Danio rerio hspb11 (Heat shock protein beta-11)

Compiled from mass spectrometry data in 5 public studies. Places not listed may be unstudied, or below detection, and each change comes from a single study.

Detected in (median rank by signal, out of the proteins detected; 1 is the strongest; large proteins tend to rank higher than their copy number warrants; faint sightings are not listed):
ventricle  rank 290 of 5000 (1 study)
heart ventricle  rank 160 of 440 (1 study)
heart  rank 280 of 1200 (1 study)
atrium  rank 1300 of 5300 (1 study)
larva  rank 2000 of 6000 (1 study)
larval trunk  rank 3800 of 5700 (1 study)

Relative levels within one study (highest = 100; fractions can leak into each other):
fractions of heart ventricle: whole 100, decellularized extracellular matrix 71